## Amine oxidase (Ppox), Rattus norvegicus

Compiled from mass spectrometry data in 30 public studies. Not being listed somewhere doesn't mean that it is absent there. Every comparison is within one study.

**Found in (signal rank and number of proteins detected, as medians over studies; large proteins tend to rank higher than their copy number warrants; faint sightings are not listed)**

* kidney tubules [rank 1400 of 5900 (1 study)]
* glomerulus [rank 2000 of 6200 (1 study)]
* kidney [rank 2300 of 7300 (3 studies, 1800 to 2900)]
* atrial cardiomyocytes [rank 1900 of 4400 (1 study)]
* spinal cord [rank 2500 of 6700 (2 studies, 1800 to 3100)]
* heart left ventricle [rank 1800 of 3300 (2 studies, 1000 to 2500)]
* right ventricle [rank 2200 of 5300 (1 study)]
* primary hepatocytes [rank 1500 of 2200 (1 study)]
* cardiomyocytes [rank 2500 of 5500 (1 study)]
* cortical neurons [rank 2300 of 4700 (1 study)]
* liver [rank 2100 of 3700 (7 studies, 1400 to 2100)]
* left ventricle [rank 2500 of 5400 (1 study)]
* left atrium [rank 2700 of 5600 (1 study)]
* right atrium [rank 2800 of 5700 (1 study)]
* neurointermediate lobe of pituitary [rank 3300 of 7800 (1 study)]
* heart [rank 2800 of 5500 (4 studies, 2600 to 3500)]
* R28 cells [rank 2700 of 4200 (1 study)]
* primitive heart tube [rank 3600 of 7100 (1 study)]
* bone marrow mesenchymal stromal cells [rank 3800 of 7300 (1 study)]
* hippocampus [rank 4600 of 8500 (2 studies, 4100 to 5100)]
* frontal cortex [rank 4300 of 6700 (1 study)]
* heart primordium [rank 4700 of 7200 (1 study)]
* INS-1E cells [rank 5900 of 10000 (1 study)]

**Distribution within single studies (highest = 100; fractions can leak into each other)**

* kidney 100, lung 28, testis 25
* fractions of INS-1E cells: membranes 100, whole 37, nucleus 18

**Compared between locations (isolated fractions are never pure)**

* Rattus norvegicus INS-1E cells; membrane fraction vs total lysate: 2.2× higher (n=3)
* Rattus norvegicus; lung vs kidney: 3.7× lower (n=4)
* Rattus norvegicus; testis vs kidney: 3.9× lower (n=4)